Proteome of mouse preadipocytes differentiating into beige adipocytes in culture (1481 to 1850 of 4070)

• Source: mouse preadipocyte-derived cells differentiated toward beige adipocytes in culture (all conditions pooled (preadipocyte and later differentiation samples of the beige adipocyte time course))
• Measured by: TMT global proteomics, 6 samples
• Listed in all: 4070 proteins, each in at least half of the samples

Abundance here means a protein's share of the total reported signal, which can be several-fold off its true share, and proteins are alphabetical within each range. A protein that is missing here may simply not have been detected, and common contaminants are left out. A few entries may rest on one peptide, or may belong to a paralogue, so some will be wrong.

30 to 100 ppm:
gene	protein
Abcf3	ATP-binding cassette sub-family F member 3
Abi2	Abl interactor 2
Abraxas1	BRCA1-A complex subunit Abraxas 1
Actr10	Actin-related protein 10
Ada	Adenosine deaminase
Adam12	Disintegrin and metalloproteinase domain-containing protein 12
Adamtsl4	ADAMTS-like protein 4
Add3	Gamma-adducin
Adprs	ADP-ribosylhydrolase ARH3
Adss2	Adenylosuccinate synthetase isozyme 2
Aebp1	Adipocyte enhancer-binding protein 1
Agrn	Agrin
Aip	AH receptor-interacting protein
Akap11	A kinase anchor protein 11
Akap8	A-kinase anchor protein 8
Aldoc	Fructose-bisphosphate aldolase C
Alkbh3	Alpha-ketoglutarate-dependent dioxygenase alkB homolog 3
Alkbh5	RNA demethylase ALKBH5
Ankhd1	Ankyrin repeat and KH domain containing 1
Ap3d1	AP-3 complex subunit delta-1
Apbb1ip	Amyloid beta A4 precursor protein-binding family B member 1-interacting protein
Apc	Adenomatous polyposis coli protein
Aplp2	Amyloid beta precursor like protein 2
Appl1	DCC-interacting protein 13-alpha
Aprt	Adenine phosphoribosyltransferase
Arhgap18	Rho GTPase-activating protein 18
Arhgef40	Rho guanine nucleotide exchange factor 40
Arl6ip4	ADP-ribosylation factor-like protein 6-interacting protein 4
Armc6	Armadillo repeat-containing protein 6
Arpc4	Actin-related protein 2/3 complex subunit 4
Asap1	ArfGAP with SH3 domain, ankyrin repeat and PH domain1
Ascc2	Activating signal cointegrator 1 complex subunit 2
Aspa	Aspartoacylase
Atn1	Atrophin-1
Atox1	Copper transport protein ATOX1
Atxn1l	Ataxin-1-like
B4galt1	Beta-1,4-galactosyltransferase 1
Bag1	BAG family molecular chaperone regulator 1
Banf1	Barrier-to-autointegration factor
Baz1b	Tyrosine-protein kinase BAZ1B
Bcar1	Breast cancer anti-estrogen resistance protein 1
Bcl9l	B-cell CLL/lymphoma 9-like protein
Birc5	Baculoviral IAP repeat-containing protein 5
Bles03	UPF0696 protein C11orf68 homolog
Bmp2k	BMP-2-inducible protein kinase
Brap	BRCA1-associated protein
C4b	Complement C4-B
Casp8	Caspase-8
Cbl	E3 ubiquitin-protein ligase CBL
Ccdc91	Coiled-coil domain-containing protein 91
Cct6a	T-complex protein 1 subunit zeta
Cd34	Hematopoietic progenitor cell antigen CD34
Cdc42	Cell division control protein 42 homolog
Cdc42bpa	Serine/threonine-protein kinase MRCK alpha
Cdkn1b	Cyclin-dependent kinase inhibitor 1B
Cdkn2aip	CDKN2A-interacting protein
Cers4	Ceramide synthase 4
Ces1f	Carboxylesterase 1F
Cgas	Cyclic GMP-AMP synthase
Cggbp1	CGG triplet repeat-binding protein 1
Chmp1b2	Charged multivesicular body protein 1B2
Ciao3	Cytosolic iron-sulfur assembly component 3
Cisd1	CDGSH iron-sulfur domain-containing protein 1
Cisd2	CDGSH iron-sulfur domain-containing protein 2
Ckap2	Cytoskeleton-associated protein 2
Clcc1	Chloride channel CLIC-like protein 1
Clic1	Chloride intracellular channel protein 1
Clint1	Clathrin interactor 1
Clpb	Mitochondrial disaggregase
Cnot1	CCR4-NOT transcription complex subunit 1
Cog1	Conserved oligomeric Golgi complex subunit 1
Col12a1	Collagen alpha-1(XII) chain
Cope	Coatomer subunit epsilon
Cops3	COP9 signalosome complex subunit 3
Copz1	Coatomer subunit zeta-1
Coro7	Coronin-7
Cox6a1	Cytochrome c oxidase subunit 6A1, mitochondrial
Cox6b1	Cytochrome c oxidase subunit 6B1
Cpped1	Serine/threonine-protein phosphatase CPPED1
Cpsf4	Cleavage and polyadenylation specificity factor subunit 4
Cpsf7	Cleavage and polyadenylation specificity factor subunit 7
Cr1l	Complement component receptor 1-like protein
Crkl	Crk-like protein
Ctdp1	RNA polymerase II subunit A C-terminal domain phosphatase
Ctnnd2	Catenin delta-2
Ctsd	Cathepsin D
Cwf19l1	CWF19-like protein 1
D8Ertd738e	Leydig cell tumor 10 kDa protein homolog
Dbt	Lipoamide acyltransferase component of branched-chain alpha-keto acid dehydrogenase complex, mitochondrial
Dctn2	Dynactin subunit 2
Dcun1d5	DCN1-like protein 5
Dnaja2	DnaJ homolog subfamily A member 2
Dnaja3	DnaJ homolog subfamily A member 3, mitochondrial
Dnajb9	DnaJ homolog subfamily B member 9
Dock7	Dedicator of cytokinesis protein 7
Dpp3	Dipeptidyl peptidase 3
Dvl2	Segment polarity protein dishevelled homolog DVL-2
Ecsit	Evolutionarily conserved signaling intermediate in Toll pathway, mitochondrial
Eif2b4	Translation initiation factor eIF2B subunit delta
Eloc	Elongin-C
Elp4	Elongator complex protein 4
Eno3	Beta-enolase
Enpp2	Autotaxin
Erc1	ELKS/Rab6-interacting/CAST family member 1
Eri1	3'-5' exoribonuclease 1
Ero1a	ERO1-like protein alpha
Ess2	Splicing factor ESS-2 homolog
Esyt2	Extended synaptotagmin-2
Exoc4	Exocyst complex component 4
Exosc6	Exosome complex component MTR3
Farp1	FERM, ARHGEF and pleckstrin domain-containing protein 1
Fbxo38	F-box only protein 38
Fbxo42	F-box only protein 42
Fgfrl1	Fibroblast growth factor receptor-like 1
Fhod1	FH1/FH2 domain-containing protein 1
Fkbp15	FK506-binding protein 15
Fkbpl	FK506-binding protein-like
Foxc1	Forkhead box protein C1
Frs2	Fibroblast growth factor receptor substrate 2
Gatc	Glutamyl-tRNA(Gln) amidotransferase subunit C, mitochondrial
Gbp5	Guanylate-binding protein 5
Git1	ARF GTPase-activating protein GIT1
Gja1	Gap junction alpha-1 protein
Gnl1	Guanine nucleotide-binding protein-like 1
Golga4	Golgin subfamily A member 4
Golga7	Golgin subfamily A member 7
Gorab	RAB6-interacting golgin
Gorasp2	Golgi reassembly-stacking protein 2
Gpatch11	G patch domain-containing protein 11
Gpi	Glucose-6-phosphate isomerase
Gpnmb	Transmembrane glycoprotein NMB
Gsdmd	Gasdermin-D
Gstt1	Glutathione S-transferase theta-1
Gtf2b	Transcription initiation factor IIB
Gyg1	Glycogenin-1
H2az1	Histone H2A.Z
H2bc14	Histone H2B type 1-M
Hectd1	E3 ubiquitin-protein ligase HECTD1
Helb	DNA helicase B
Hexim2	Protein HEXIM2
Hnrnpd	Heterogeneous nuclear ribonucleoprotein D0
Hnrnpr	Heterogeneous nuclear ribonucleoprotein Q
Hoxc10	Homeobox protein Hox-C10
Hpcal1	Hippocalcin-like protein 1
Hpdl	4-hydroxyphenylpyruvate dioxygenase-like protein
Hsdl2	Hydroxysteroid dehydrogenase-like protein 2
Hsp90ab1	Heat shock protein HSP 90-beta
Hspa4	Heat shock 70 kDa protein 4
Hspbap1	HSPB1-associated protein 1
Htra2	Serine protease HTRA2, mitochondrial
Iars1	Isoleucine--tRNA ligase, cytoplasmic
Ilkap	Integrin-linked kinase-associated serine/threonine phosphatase 2C
Iqgap1	Ras GTPase-activating-like protein IQGAP1
Irf2bp1	Interferon regulatory factor 2-binding protein 1
Iscu	Iron-sulfur cluster assembly enzyme ISCU
Iws1	Protein IWS1 homolog
Jade1	Protein Jade-1
Kctd17	Kctd17 protein
Kmt2a	Histone-lysine N-methyltransferase 2A
Knstrn	Small kinetochore-associated protein
Kpna1	Importin subunit alpha-5
Larp1b	La ribonucleoprotein 1B
Lars1	Leucine--tRNA ligase, cytoplasmic
Lias	Lipoyl synthase, mitochondrial
Limd2	LIM domain-containing protein 2
Lman1	Protein ERGIC-53
Lrch3	DISP complex protein LRCH3
Lrrc20	Leucine-rich repeat-containing protein 20
M6pr	Cation-dependent mannose-6-phosphate receptor
Maff	Transcription factor MafF
Mapk1ip1l	MAPK-interacting and spindle-stabilizing protein-like
Mapre3	Microtubule-associated protein RP/EB family member 3
Mark2	Serine/threonine-protein kinase MARK2
Matn2	Matrilin-2
Mecp2	Methyl-CpG-binding protein 2
Mecr	Enoyl-[acyl-carrier-protein] reductase, mitochondrial
Med11	Mediator of RNA polymerase II transcription subunit 11
Med12	Mediator of RNA polymerase II transcription subunit 12
Mettl27	Methyltransferase like 27
mKIAA1574	MKIAA1574 protein
Mllt11	Protein AF1q
Mmut	Methylmalonyl-CoA mutase, mitochondrial
Mnat1	CDK-activating kinase assembly factor MAT1
Mob4	MOB-like protein phocein
Mocs3	Adenylyltransferase and sulfurtransferase MOCS3
Mphosph10	U3 small nucleolar ribonucleoprotein protein MPP10
Mrc2	C-type mannose receptor 2
Mrpl14	Large ribosomal subunit protein uL14m
Mrpl23	Large ribosomal subunit protein uL23m
Mrpl9	Large ribosomal subunit protein bL9m
Mrps16	Small ribosomal subunit protein bS16m
Mrps22	Small ribosomal subunit protein mS22
Mtmr3	Phosphatidylinositol-3,5-bisphosphate 3-phosphatase MTMR3
Mtus1	Microtubule-associated tumor suppressor 1 homolog
Nabp1	SOSS complex subunit B2
Nav3	Neuron navigator 3
Naxd	ATP-dependent (S)-NAD(P)H-hydrate dehydratase
Nbdy	Negative regulator of P-body association
Ncaph	Condensin complex subunit 2
Ncaph2	Condensin-2 complex subunit H2
Ndufa10	NADH dehydrogenase [ubiquinone] 1 alpha subcomplex subunit 10, mitochondrial
Ndufaf5	Arginine-hydroxylase NDUFAF5, mitochondrial
Ndufb5	NADH dehydrogenase [ubiquinone] 1 beta subcomplex subunit 5, mitochondrial
Ndufs2	NADH dehydrogenase [ubiquinone] iron-sulfur protein 2, mitochondrial
Ndufs3	NADH dehydrogenase [ubiquinone] iron-sulfur protein 3, mitochondrial
Ndufs5	NADH dehydrogenase [ubiquinone] iron-sulfur protein 5
Necap1	Adaptin ear-binding coat-associated protein 1
Nelfb	Negative elongation factor B
Nfia	Nuclear factor 1 A-type
Nfu1	NFU1 iron-sulfur cluster scaffold homolog, mitochondrial
Nherf1	Na(+)/H(+) exchange regulatory cofactor NHE-RF1
Nipbl	Nipped-B-like protein
Nme7	Nucleoside diphosphate kinase homolog 7
Noc2l	NOC2 like nucleolar associated transcriptional repressor
Nolc1	Nucleolar and coiled-body phosphoprotein 1
Nsd3	Histone-lysine N-methyltransferase NSD3
Ntan1	Protein N-terminal asparagine amidohydrolase
Nudt4	Diphosphoinositol polyphosphate phosphohydrolase 2
Nudt5	ADP-sugar pyrophosphatase
Nudt7	Peroxisomal coenzyme A diphosphatase NUDT7
Nup107	Nuclear pore complex protein Nup107
Nup35	Nucleoporin NUP35
Nup50	Nuclear pore complex protein Nup50
Nup85	Nuclear pore complex protein Nup85
Ogdh	2-oxoglutarate dehydrogenase complex component E1
Ogfr	Opioid growth factor receptor
Otud4	OTU domain-containing protein 4
Ovca2	Esterase OVCA2
Oxr1	Oxidation resistance protein 1
Paf1	RNA polymerase II-associated factor 1 homolog
Paics	Bifunctional phosphoribosylaminoimidazole carboxylase/phosphoribosylaminoimidazole succinocarboxamide synthetase
Palm	Paralemmin-1
Pam16	Mitochondrial import inner membrane translocase subunit TIM16
Pawr	PRKC apoptosis WT1 regulator protein
Pcdhgc3	Protocadherin gamma-C3
Pcmt1	Protein-L-isoaspartate(D-aspartate) O-methyltransferase
Pcyt1a	Choline-phosphate cytidylyltransferase A
Pde1b	Phosphodiesterase
Pdxk	Pyridoxal kinase
Pelo	Protein pelota homolog
Pfdn4	Prefoldin subunit 4
Pfdn6	Prefoldin subunit 6
Pfkm	ATP-dependent 6-phosphofructokinase, muscle type
Pfkp	ATP-dependent 6-phosphofructokinase, platelet type
Pgd	6-phosphogluconate dehydrogenase, decarboxylating
Phip	PH-interacting protein
Pla2g15	Lysosomal phospholipase A and acyltransferase
Plin5	Perilipin-5
Plxna1	Plexin-A1
Pmpcb	Mitochondrial-processing peptidase subunit beta
Pnn	Pinin
Pold4	DNA polymerase delta subunit 4
Polr2k	DNA-directed RNA polymerases I, II, and III subunit RPABC4
Ppil2	RING-type E3 ubiquitin-protein ligase PPIL2
Ppp1r13l	RelA-associated inhibitor
Ppp1r8	Nuclear inhibitor of protein phosphatase 1
Ppp3cb	Serine/threonine-protein phosphatase 2B catalytic subunit beta isoform
Praf2	PRA1 family protein 2
Prdx6	Peroxiredoxin-6
Prkaa1	5'-AMP-activated protein kinase catalytic subunit alpha-1
Prkra	Interferon-inducible double-stranded RNA-dependent protein kinase activator A
Prnp	Major prion protein
Prune2	Protein prune homolog 2
Psmb2	Proteasome subunit beta type-2
Psmb3	Proteasome subunit beta type-3
Ptbp3	Polypyrimidine tract-binding protein 3
Ptma	Prothymosin alpha
Pus1	Pseudouridylate synthase 1 homolog
Q80WR5	UPF0688 protein C1orf174 homolog
Q80X32	UPF0461 protein C5orf24 homolog
Q8K039	Uncharacterized protein KIAA1143 homolog
Rabep1	Rab GTPase-binding effector protein 1
Rad50	DNA repair protein RAD50
Ranbp3	Ran-binding protein 3
Rbm26	RNA-binding protein 26
Rbm27	RNA-binding protein 27
Rbm33	RNA-binding protein 33
Rcn3	Reticulocalbin-3
Reps1	RalBP1-associated Eps domain-containing protein 1
Rere	Arginine-glutamic acid dipeptide repeats protein
Rex1bd	Required for excision 1-B domain-containing protein
Rfc4	Replication factor C subunit 4
Rif1	Telomere-associated protein RIF1
Ripk3	Receptor-interacting serine/threonine-protein kinase 3
Rlim	E3 ubiquitin-protein ligase RLIM
Rnf114	E3 ubiquitin-protein ligase RNF114
Rp2	Protein XRP2
Rpap3	RNA polymerase II-associated protein 3
Rpia	Ribose-5-phosphate isomerase
Rpl10a	Large ribosomal subunit protein uL1
Rpl13a	Large ribosomal subunit protein uL13
Rpl19	Large ribosomal subunit protein eL19
Rpl27	Large ribosomal subunit protein eL27
Rps15a	Small ribosomal subunit protein uS8
Rps18	Small ribosomal subunit protein uS13
Rps23	Small ribosomal subunit protein uS12
Rps3	Small ribosomal subunit protein uS3
Rrp1b	Ribosomal RNA processing protein 1 homolog B
Rsrc2	Arginine/serine-rich coiled-coil protein 2
Sart1	U4/U6.U5 tri-snRNP-associated protein 1
Sart3	Spliceosome associated factor 3, U4/U6 recycling protein
Scaf4	SR-related and CTD-associated factor 4
Scarf2	Scavenger receptor class F member 2
Sec24a	Protein transport protein Sec24A
Sec24d	SEC24 homolog D, COPII coat complex component
Sec31a	Protein transport protein Sec31A
Selenbp1	Methanethiol oxidase
Septin6	Septin-6
Sipa1l1	Signal-induced proliferation-associated 1-like protein 1
Slc25a4	ADP/ATP translocase 1
Smarca5	SWI/SNF-related matrix-associated actin-dependent regulator of chromatin subfamily A member 5
Smchd1	Structural maintenance of chromosomes flexible hinge domain-containing protein 1
Snrpa	U1 small nuclear ribonucleoprotein A
Snx27	Sorting nexin-27
Spcs2	Signal peptidase complex subunit 2
Stau1	Double-stranded RNA-binding protein Staufen homolog 1
Strap	Serine-threonine kinase receptor-associated protein
Strn4	Striatin-4
Svbp	Small vasohibin-binding protein
Svil	Supervillin
Tacc3	Transforming acidic coiled-coil-containing protein 3
Tanc1	Protein TANC1
Tap1	Antigen peptide transporter 1
Tapt1	Transmembrane anterior posterior transformation protein 1
Tarbp2	RISC-loading complex subunit TARBP2
Tars1	Threonine--tRNA ligase 1, cytoplasmic
Tbcc	Tubulin-specific chaperone C
Tbl2	Transducin beta-like protein 2
Tcp1	T-complex protein 1 subunit alpha
Tfeb	Transcription factor EB
Timm13	Mitochondrial import inner membrane translocase subunit Tim13
Timm29	Mitochondrial import inner membrane translocase subunit Tim29
Tmtc3	Protein O-mannosyl-transferase TMTC3
Tnrc18	Trinucleotide repeat-containing gene 18 protein
Tomm20	Mitochondrial import receptor subunit TOM20 homolog
Top1	DNA topoisomerase 1
Tox4	TOX high mobility group box family member 4
Trafd1	TRAF-type zinc finger domain-containing protein 1
Trappc12	Trafficking protein particle complex subunit 12
Trim47	E3 ubiquitin-protein ligase TRIM47
Trip12	E3 ubiquitin-protein ligase TRIP12
Ttll12	Tubulin--tyrosine ligase-like protein 12
Twsg1	Twisted gastrulation protein homolog 1
Txlna	Alpha-taxilin
Ube2c	Ubiquitin-conjugating enzyme E2 C
Uhrf2	E3 ubiquitin-protein ligase UHRF2
Usp25	Ubiquitin carboxyl-terminal hydrolase 25
Usp39	Ubiquitin carboxyl-terminal hydrolase 39
Utrn	Utrophin
Vamp3	Vesicle-associated membrane protein 3
Vars1	Valine--tRNA ligase
Vat1	Synaptic vesicle membrane protein VAT-1 homolog
Vgll4	Transcription cofactor vestigial-like protein 4
Vrk1	Serine/threonine-protein kinase VRK1
Wapl	Wings apart-like protein homolog
Wdr33	pre-mRNA 3' end processing protein WDR33
Wdr74	WD repeat-containing protein 74
Wipf1	WAS/WASL-interacting protein family member 1
Wipf2	WAS/WASL-interacting protein family member 2
Yars2	Tyrosine--tRNA ligase, mitochondrial
Zc3h13	Zinc finger CCCH domain-containing protein 13
Zfand6	AN1-type zinc finger protein 6
Zfp36l2	mRNA decay activator protein ZFP36L2
Zfp617	Uncharacterized protein
Znf207	BUB3-interacting and GLEBS motif-containing protein ZNF207
Znf385a	Zinc finger protein 385A
Znf512	Zinc finger protein 512
Znf516	Zinc finger protein 516
Znf609	Zinc finger protein 609
Znfx1	NFX1-type zinc finger-containing protein 1